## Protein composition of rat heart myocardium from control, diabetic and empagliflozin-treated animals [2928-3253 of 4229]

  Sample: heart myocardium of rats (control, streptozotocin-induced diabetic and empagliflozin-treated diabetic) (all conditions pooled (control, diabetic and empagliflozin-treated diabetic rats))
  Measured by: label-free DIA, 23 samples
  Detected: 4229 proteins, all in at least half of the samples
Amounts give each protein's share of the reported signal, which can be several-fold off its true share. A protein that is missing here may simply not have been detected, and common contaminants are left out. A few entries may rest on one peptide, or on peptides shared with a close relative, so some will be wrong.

2928. Sh3glb2 [Q5PPJ9]: 4 ppm
2929. Rab22a [A0A0G2K3Z3]: 4 ppm
2930. Yif1b [Q6PEC3]: 4 ppm, found in 22 of 23
2931. Dnajb2 [B2RYA8]: 4 ppm
2932. Hnrnpul1 [D4A962]: 4 ppm
2933. B2RYS6: 4 ppm, found in 21 of 23
2934. Agrn [P25304]: 4 ppm
2935. Inpp5k [A0A0G2K2Z2]: 4 ppm
2936. Ptprm [A0A0G2K8V0]: 4 ppm
2937. Smyd5 [D3ZII8]: 4 ppm
2938. Lsmem2 [A0A0G2KAD9]: 4 ppm
2939. Tstd3 [G3V8W9]: 4 ppm
2940. Cacna1c/Cacna1d [P22002]: 4 ppm
2941. Epn1 [O88339]: 4 ppm
2942. Nbas [F1M0U5]: 4 ppm
2943. Fcgrt [P13599]: 4 ppm, found in 20 of 23
2944. Serpinf1 [Q80ZA3]: 4 ppm
2945. Pm20d1 [F1M0Q9]: 4 ppm, found in 22 of 23
2946. Sec24d [A0A0G2QC63]: 4 ppm
2947. Sgpl1 [Q8CHN6]: 4 ppm
2948. Acp2 [P20611]: 4 ppm
2949. Hmgn5 [B4F777]: 4 ppm
2950. Adss2 [D4AEP0]: 4 ppm, found in 21 of 23
2951. B0BNN4: 4 ppm
2952. Stxbp1 [P61765]: 4 ppm
2953. Sik3 [M0RD40]: 4 ppm
2954. Yars2 [Q5I0L3]: 4 ppm, found in 22 of 23
2955. Gpc4 [Q642B0]: 4 ppm
2956. Stx16 [A0A0G2K528]: 3.9 ppm, found in 13 of 23
2957. LOC299567 [Q5I0H8]: 3.9 ppm
2958. Agpat1 [Q6MG85]: 3.9 ppm
2959. Ap3d1 [B5DFK6]: 3.9 ppm
2960. Emd [Q6PCU4]: 3.9 ppm
2961. Exoc8 [O54924]: 3.9 ppm
2962. Arvcf [B4F7F3]: 3.9 ppm, found in 20 of 23
2963. Zbtb8os [M0R5Y9]: 3.9 ppm
2964. Ttc19 [D4A6D7]: 3.9 ppm
2965. Cdk5 [Q03114]: 3.9 ppm
2966. Gpat3 [Q4V8J4]: 3.9 ppm
2967. Pspc1 [Q4KLH4]: 3.9 ppm
2968. Ralgapa2 [P86411]: 3.9 ppm, found in 22 of 23
2969. Ggps1 [Q6F596]: 3.9 ppm
2970. Hgs [Q9JJ50]: 3.9 ppm
2971. Fastkd2 [Q5M7V7]: 3.9 ppm, found in 22 of 23
2972. Slc25a40 [Q498U3]: 3.9 ppm
2973. Q7TP07 – Da1-12: 3.9 ppm
2974. Lrp1 [G3V928]: 3.9 ppm
2975. Icoslg [F1LVL2]: 3.9 ppm, found in 20 of 23
2976. Rab3d [Q63942]: 3.9 ppm, found in 19 of 23
2977. Ubqln4 [D4A3P1]: 3.9 ppm
2978. Cacnb2 [Q8VGC3]: 3.9 ppm
2979. Fam98b [D4AE02]: 3.9 ppm
2980. Gmppa [Q5XIC1]: 3.9 ppm
2981. Uba5 [Q5M7A4]: 3.9 ppm
2982. Rbm39 [Q5BJP4]: 3.8 ppm
2983. Inppl1 [Q9WVR3]: 3.8 ppm
2984. Chordc1 [D4A4T9]: 3.8 ppm
2985. Trappc6b [D3ZES2]: 3.8 ppm
2986. Q5VLR6 – BWK3: 3.8 ppm, found in 19 of 23
2987. Cacna2d2 [A0A0G2K0J2]: 3.8 ppm
2988. Parl [Q3B8P0]: 3.8 ppm
2989. Vps37c [B5DFF4]: 3.8 ppm
2990. Mroh1 [A0A0G2JV05]: 3.8 ppm
2991. Mocs2 [Q6AY59]: 3.8 ppm
2992. Sf3a1 [D3ZQM0]: 3.8 ppm
2993. Acbd3 [Q5XI18]: 3.8 ppm
2994. A0A0G2JXP0: 3.8 ppm
2995. Drg1 [Q5I0F0]: 3.8 ppm
2996. Setd7 [D4ADE5]: 3.8 ppm, found in 22 of 23
2997. Psmb8 [P28064]: 3.8 ppm
2998. Nubp1 [Q5I0L4]: 3.8 ppm
2999. Lrpap1 [Q99068]: 3.8 ppm
3000. Cfd [P32038]: 3.8 ppm
3001. Bola3 [D3ZT98]: 3.8 ppm
3002. Herc2 [A0A0G2JUC9]: 3.8 ppm, found in 19 of 23
3003. Rabif [Q08326]: 3.8 ppm
3004. Fbxo40 [F1LXQ1]: 3.8 ppm
3005. Nrbp2 [A0A0G2JT23]: 3.8 ppm
3006. Vps13c [D4A4K4]: 3.8 ppm
3007. Nup43 [B0BNB5]: 3.8 ppm
3008. Cnn1 [Q08290]: 3.8 ppm, found in 20 of 23
3009. Mrpl32 [D4AEG6]: 3.8 ppm
3010. Zmpste24 [D4A5K6]: 3.8 ppm
3011. Txndc9 [Q8K581]: 3.8 ppm
3012. M0RE03: 3.8 ppm, found in 16 of 23
3013. Tmco1 [Q5I0H4]: 3.7 ppm
3014. Pald1 [D3ZCT5]: 3.7 ppm
3015. Usp15 [Q9R085]: 3.7 ppm
3016. Insr [P15127]: 3.7 ppm
3017. Eng [Q3KR75]: 3.7 ppm
3018. Tmem115 [D3ZE59]: 3.7 ppm, found in 19 of 23
3019. Mrpl33 [A0A0G2K791]: 3.7 ppm
3020. Gatb [M0R4L6]: 3.7 ppm, found in 21 of 23
3021. Nck1 [B2RZ33]: 3.7 ppm
3022. Abcd1 [D3ZHR2]: 3.7 ppm
3023. Cpn1 [Q9EQV8]: 3.7 ppm
3024. Shank3 [A0A0U1RS13]: 3.7 ppm
3025. D3ZJH4: 3.7 ppm
3026. Commd3 [Q6P9U3]: 3.7 ppm
3027. RT1.A1(0) [P79599]: 3.7 ppm, found in 12 of 23
3028. Scrib [D3ZWS0]: 3.7 ppm
3029. Myo1d [Q63357]: 3.7 ppm, found in 21 of 23
3030. Tjp2 [Q3ZB99]: 3.7 ppm
3031. Alpk3 [D3ZH28]: 3.7 ppm
3032. Tmbim6 [P55062]: 3.7 ppm
3033. Babam1 [Q5XIJ6]: 3.7 ppm
3034. Epb41l1 [Q9WTP0]: 3.7 ppm
3035. Cpne1 [D4A1R8]: 3.7 ppm
3036. Hsd11b1 [P16232]: 3.7 ppm
3037. Syn2 [Q63537]: 3.7 ppm
3038. Rhog [Q32PX6]: 3.7 ppm
3039. Uaca [A0A0G2JT68]: 3.7 ppm, found in 22 of 23
3040. Rcc1 [B1H227]: 3.7 ppm
3041. Slk [O08815]: 3.7 ppm
3042. Vkorc1 [Q6TEK4]: 3.7 ppm, found in 22 of 23
3043. Rab9a [Q99P75]: 3.7 ppm
3044. Lipa [Q64194]: 3.7 ppm
3045. Hscb [D3ZME7]: 3.7 ppm
3046. Q5U2T9: 3.7 ppm
3047. Lcmt1 [Q6P4Z6]: 3.7 ppm
3048. Sf3b5 [D4A5T1]: 3.7 ppm
3049. Ptrhd1 [D3ZBG6]: 3.7 ppm
3050. Ubap2 [A0A0G2JYD1]: 3.6 ppm, found in 19 of 23
3051. Ccdc127 [Q6PEB9]: 3.6 ppm
3052. Ppm1g [F1LNI5]: 3.6 ppm
3053. Cdk5rap3 [Q9JLH7]: 3.6 ppm
3054. Rhd [O88298]: 3.6 ppm
3055. Rap1gds1 [A0A0G2K1D2]: 3.6 ppm
3056. D3ZD19: 3.6 ppm
3057. Arfgef1 [D4A631]: 3.6 ppm
3058. Rida [P52759]: 3.6 ppm, found in 20 of 23
3059. Minpp1 [O35217]: 3.6 ppm
3060. Q5M860: 3.6 ppm, found in 20 of 23
3061. Arpc1b [O88656]: 3.6 ppm
3062. L1cam [Q05695]: 3.6 ppm
3063. Ormdl3 [Q6QI25]: 3.6 ppm, found in 19 of 23
3064. Ighv3-72l1 [D4ACR1]: 3.6 ppm, found in 21 of 23
3065. Tbcc [B2GUZ7]: 3.6 ppm, found in 22 of 23
3066. Dennd4c [A0A0G2K089]: 3.6 ppm
3067. Utrn [A0A0G2JW60]: 3.6 ppm
3068. Grn [G3V8V1]: 3.6 ppm
3069. Naa50 [B5DFB7]: 3.6 ppm
3070. Snx18 [D3ZZ38]: 3.6 ppm
3071. Copg1 [Q4AEF8]: 3.6 ppm
3072. Cd38 [Q64244]: 3.6 ppm
3073. Ltbp1 [Q00918]: 3.6 ppm
3074. D3ZR63: 3.5 ppm, found in 17 of 23
3075. Arrb1 [P29066]: 3.5 ppm
3076. Sec61a1 [P61621]: 3.5 ppm
3077. Mybbp1a [O35821]: 3.5 ppm
3078. Ppil1 [Q4KLI4]: 3.5 ppm
3079. Filip1 [Q8K4T4]: 3.5 ppm
3080. Ppp2cb [P62716]: 3.5 ppm
3081. Ppp3cc [E2CWF0]: 3.5 ppm
3082. Numb [Q2LC84]: 3.5 ppm, found in 22 of 23
3083. Arih1 [D3ZXL1]: 3.5 ppm
3084. D3ZAF5: 3.5 ppm
3085. Stk24 [B0LT89]: 3.5 ppm
3086. Lsm14a [A0A0G2JUK2]: 3.5 ppm, found in 21 of 23
3087. Apbb1 [P46933]: 3.5 ppm, found in 21 of 23
3088. Chtopl1 [M0RDD7]: 3.5 ppm
3089. H1-1 [D4A3K5]: 3.5 ppm, found in 16 of 23
3090. Galnt2 [A0A0G2JU25]: 3.5 ppm
3091. Vamp7 [Q9JHW5]: 3.5 ppm
3092. Thumpd1 [Q5M943]: 3.4 ppm, found in 22 of 23
3093. Pals2 [A0A0G2K4N7]: 3.4 ppm
3094. Cdc5l [O08837]: 3.4 ppm
3095. Q6AYF8: 3.4 ppm
3096. Serpina3m [F1LR92]: 3.4 ppm, found in 17 of 23
3097. Coro7 [O35828]: 3.4 ppm
3098. Clint1 [Q6DGF2]: 3.4 ppm
3099. Pip4k2a [Q9R0I8]: 3.4 ppm
3100. Ddx21 [Q3B8Q1]: 3.4 ppm
3101. Ube4a [Q6P7A2]: 3.4 ppm
3102. Emc8 [Q5FVL2]: 3.4 ppm
3103. Srp72 [D4A7R0]: 3.4 ppm
3104. Sf3a2 [Q6AXT8]: 3.4 ppm, found in 15 of 23
3105. Pigs [Q5XI31]: 3.4 ppm
3106. Kcnj11 [P70673]: 3.4 ppm
3107. Ap1s2 [A0A0G2JXX9]: 3.4 ppm, found in 20 of 23
3108. Ptgfrn [Q62786]: 3.4 ppm
3109. Rbbp9 [O88350]: 3.4 ppm
3110. Cybc1 [Q6AYA6]: 3.4 ppm
3111. Rcc1l [D4AE90]: 3.4 ppm, found in 22 of 23
3112. Cnn3 [P37397]: 3.4 ppm
3113. Snap23 [O70377]: 3.4 ppm
3114. Dnajc8 [Q642C0]: 3.4 ppm, found in 21 of 23
3115. Atp6v0d1 [Q5M7T6]: 3.4 ppm
3116. Araf [P14056]: 3.4 ppm
3117. Slc25a24 [B1WC67]: 3.4 ppm
3118. Eif5b [B2GUV7]: 3.4 ppm
3119. Cpsf6 [D3ZPL1]: 3.4 ppm
3120. Pbdc1 [G3V6C3]: 3.4 ppm, found in 20 of 23
3121. Atxn2 [F1M049]: 3.4 ppm
3122. Naa15 [D3ZD89]: 3.4 ppm
3123. C1qb [P31721]: 3.3 ppm
3124. Tmem223 [D4AC93]: 3.3 ppm
3125. Rela [Q7TQN4]: 3.3 ppm, found in 22 of 23
3126. Cab39l [A0A0G2JT45]: 3.3 ppm, found in 12 of 23
3127. Itpr1 [P29994]: 3.3 ppm, found in 20 of 23
3128. RGD1309362 [Q4V797]: 3.3 ppm
3129. Mmrn2 [D4ABX6]: 3.3 ppm
3130. Tatdn1 [M0R6T1]: 3.3 ppm
3131. Acbd6 [Q5RJK8]: 3.3 ppm, found in 20 of 23
3132. Tatdn3 [M0R5U3]: 3.3 ppm
3133. Ythdf3 [D3ZIY3]: 3.3 ppm, found in 22 of 23
3134. Prrc1 [Q3T1I4]: 3.3 ppm
3135. Slc6a2 [F1LNR9]: 3.3 ppm, found in 20 of 23
3136. Golga7 [Q6AYQ1]: 3.3 ppm, found in 22 of 23
3137. Srpra [Q3KRC3]: 3.3 ppm
3138. Paxx [A0A0G2QC22]: 3.3 ppm
3139. Coro2b [F1LMV9]: 3.3 ppm, found in 19 of 23
3140. Plcg1 [P10686]: 3.3 ppm
3141. Nek9 [A0A0G2K8N9]: 3.3 ppm
3142. Phkb [A0A0G2K9C8]: 3.3 ppm
3143. Gnb5 [P62882]: 3.3 ppm
3144. Shmt1 [Q6TXG7]: 3.3 ppm
3145. Ube4b [F1M8V2]: 3.3 ppm
3146. Nemf [A0A0G2K9F2]: 3.3 ppm, found in 21 of 23
3147. Golph3 [Q9ERE4]: 3.3 ppm, found in 22 of 23
3148. Btd [Q5FVF9]: 3.3 ppm, found in 18 of 23
3149. Mtdh [Q9Z1W6]: 3.3 ppm
3150. Arsb [P50430]: 3.3 ppm
3151. Ggct [D3ZPV8]: 3.3 ppm, found in 22 of 23
3152. Bin1 [O08839]: 3.3 ppm, found in 22 of 23
3153. Atp9a [M0R6E0]: 3.3 ppm
3154. Rrm2b [D4ADQ1]: 3.3 ppm
3155. Gfpt1 [P82808]: 3.3 ppm, found in 21 of 23
3156. Brk1 [D3ZUP5]: 3.3 ppm
3157. Commd7 [Q499V0]: 3.3 ppm, found in 21 of 23
3158. Hdac6 [A0A0G2QC41]: 3.3 ppm
3159. Aldh1a7 [P13601]: 3.3 ppm, found in 20 of 23
3160. Glg1 [Q62638]: 3.3 ppm
3161. Fem1a [Q4V890]: 3.2 ppm
3162. Cfhr1 [Q5I0M3]: 3.2 ppm, found in 18 of 23
3163. Q3ZAU6: 3.2 ppm
3164. Mrps6 [F1M6D0]: 3.2 ppm
3165. Glyr1 [Q5RKH0]: 3.2 ppm
3166. Dhx30 [Q5BJS0]: 3.2 ppm, found in 22 of 23
3167. Tcea1 [Q4KLL0]: 3.2 ppm
3168. Dnajc13 [D3ZN27]: 3.2 ppm
3169. D3ZTB5: 3.2 ppm
3170. Washc3 [D3ZKX1]: 3.2 ppm, found in 22 of 23
3171. Serpinb1a [Q4G075]: 3.2 ppm, found in 22 of 23
3172. Erc1 [A0A0G2JYT1]: 3.2 ppm
3173. Commd5 [Q9ERR2]: 3.2 ppm, found in 16 of 23
3174. Atl2 [F1LQ09]: 3.2 ppm
3175. Nup155 [P37199]: 3.2 ppm
3176. Lsm2 [A0A0G2K8Q7]: 3.2 ppm
3177. B4galt7 [A0A0G2K4C0]: 3.2 ppm, found in 19 of 23
3178. Irgm [Q6AYC2]: 3.2 ppm
3179. Hddc3 [D4A500]: 3.2 ppm
3180. Kank3 [B2RYN8]: 3.2 ppm
3181. Tmem263 [B2RZ08]: 3.2 ppm
3182. Dst [D3ZC56]: 3.2 ppm
3183. Alas1 [P13195]: 3.2 ppm
3184. Hspa13 [O35162]: 3.2 ppm
3185. Pxdn [A0A0G2JWB6]: 3.2 ppm
3186. Cxadr [Q9R066]: 3.2 ppm
3187. Usp10 [Q3KR59]: 3.2 ppm
3188. Srxn1 [Q7TP44]: 3.2 ppm, found in 16 of 23
3189. Fuca1 [P17164]: 3.2 ppm
3190. Dars2 [Q3KRD0]: 3.2 ppm
3191. Igtp [Q7TPJ1]: 3.2 ppm
3192. Rbpms2 [B5DFF2]: 3.2 ppm
3193. S100a9 [P50116]: 3.2 ppm, found in 22 of 23
3194. Mst1 [F7FMS0]: 3.2 ppm, found in 19 of 23
3195. Fam120c [A0A1W2Q678]: 3.2 ppm
3196. Ube2q1 [B2GV55]: 3.2 ppm
3197. Rnase4 [O55004]: 3.1 ppm
3198. Smpdl3b [Q4V7D9]: 3.1 ppm, found in 21 of 23
3199. Pcyt1a [P19836]: 3.1 ppm
3200. Pcmtd2 [D3ZY20]: 3.1 ppm
3201. Faf2 [A0A0G2JTA0]: 3.1 ppm
3202. Klc4 [Q5PQM2]: 3.1 ppm
3203. Shroom3 [F1LP26]: 3.1 ppm
3204. Hdhd5 [D3ZQB6]: 3.1 ppm
3205. Ranbp2 [D4A054]: 3.1 ppm
3206. Sil1 [Q6P6S4]: 3.1 ppm
3207. Smc3 [D4A1B9]: 3.1 ppm
3208. Q4QQV0: 3.1 ppm
3209. Apob [Q7TMA5]: 3.1 ppm
3210. Snx6 [B5DEY8]: 3.1 ppm
3211. Hs1bp3 [D4A6D9]: 3.1 ppm, found in 22 of 23
3212. Tmem201 [D3ZBW3]: 3.1 ppm
3213. Numa1 [F7FF45]: 3.1 ppm
3214. Tmem106b [Q6AYA5]: 3.1 ppm, found in 22 of 23
3215. Plekhb2 [D4A263]: 3.1 ppm
3216. Sfxn3 [Q9JHY2]: 3.1 ppm
3217. Bud31 [O70454]: 3.1 ppm
3218. Scoc [Q5RJZ6]: 3.1 ppm, found in 16 of 23
3219. Pcbp3 [Q6AY48]: 3.1 ppm
3220. Ago3 [F1LUS2]: 3.1 ppm, found in 22 of 23
3221. Dnajc28 [Q6AYG2]: 3.1 ppm
3222. Stat5b [P52632]: 3 ppm
3223. Myh2 [G3V6E1]: 3 ppm
3224. Ppm1e [Q80Z30]: 3 ppm, found in 22 of 23
3225. P02761 – Major urinary protein: 3 ppm, found in 20 of 23
3226. Wipi1 [B2RYM2]: 3 ppm, found in 22 of 23
3227. Coq4 [Q4FZU1]: 3 ppm
3228. Map2k4 [F1LP57]: 3 ppm
3229. Ctnnbl1 [Q4V8K2]: 3 ppm
3230. Zc3h7b [A0A0G2K214]: 3 ppm, found in 19 of 23
3231. Ube3a [F1M7B8]: 3 ppm
3232. Fbl [P22509]: 3 ppm
3233. Abi1 [Q9QZM5]: 3 ppm, found in 21 of 23
3234. Rnf181 [Q6AXU4]: 3 ppm, found in 19 of 23
3235. Exoc3 [Q62825]: 3 ppm, found in 20 of 23
3236. Ccdc22 [P86182]: 3 ppm
3237. RT1-A2b [Q9QYP7]: 3 ppm, found in 16 of 23
3238. Gba1 [B2RYC9]: 3 ppm
3239. Arhgef6 [Q5XXR3]: 3 ppm
3240. G3V946: 3 ppm
3241. Naa11 [Q4V8K3]: 3 ppm
3242. Scyl2 [A0A0G2JVC2]: 3 ppm
3243. Pip4k2b [O88377]: 3 ppm
3244. C1qc [P31722]: 3 ppm
3245. Crybg3 [F1M8T4]: 3 ppm
3246. Hebp2 [D3ZHC4]: 3 ppm, found in 16 of 23
3247. Slc12a4 [Q63632]: 3 ppm, found in 22 of 23
3248. Rasa1 [P50904]: 3 ppm
3249. Cdc34 [D4A453]: 3 ppm
3250. Sart3 [D3ZAS8]: 3 ppm
3251. Ddx19a [Q68FX3]: 3 ppm
3252. Arhgef10l [M0R7W2]: 3 ppm
3253. Pkia [P63249]: 3 ppm, found in 22 of 23